**Bacteroides thetaiotaomicron ATP-binding protein (BT_4318)**

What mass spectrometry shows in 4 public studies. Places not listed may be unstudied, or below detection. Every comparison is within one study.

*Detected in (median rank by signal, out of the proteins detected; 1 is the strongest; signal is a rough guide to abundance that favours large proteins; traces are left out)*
• cultured cells | #1200 of 2000 (3 studies, 1100 to 1500)
• cultured cells (Bacteroides thetaiotaomicron with Agathobacter rectalis) | #1300 of 2000 (1 study)

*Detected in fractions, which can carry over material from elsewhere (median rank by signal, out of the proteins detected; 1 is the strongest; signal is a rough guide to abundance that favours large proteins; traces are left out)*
• cultured cells, membranes | #420 of 3200 (1 study)